Gallus gallus ESRP2 – Epithelial splicing regulatory protein 2

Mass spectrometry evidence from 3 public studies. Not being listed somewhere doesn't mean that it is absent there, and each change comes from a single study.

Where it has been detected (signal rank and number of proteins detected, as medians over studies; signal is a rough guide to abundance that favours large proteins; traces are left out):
liver  no. 2900 of 5300 (1 study)
midbrain  no. 4000 of 5800 (1 study)

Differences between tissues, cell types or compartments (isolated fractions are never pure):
migrasomes (collagen) vs cell body — Gallus gallus embryo cells — 2.4x lower (n=3)
migrasomes (trypsin) vs cell body — Gallus gallus embryo cells — 2.3x lower (n=2)